# Aldo_ket_red domain-containing protein (AKR7L), Cavia porcellus

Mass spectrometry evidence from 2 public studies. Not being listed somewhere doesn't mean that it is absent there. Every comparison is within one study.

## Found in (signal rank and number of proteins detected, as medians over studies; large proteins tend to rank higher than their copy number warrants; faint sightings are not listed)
* sclera	rank 480 of 6100 (1 study)
* retina	rank 740 of 6600 (1 study)
* choroid	rank 780 of 6700 (1 study)
* cochlea	rank 450 of 1300 (1 study)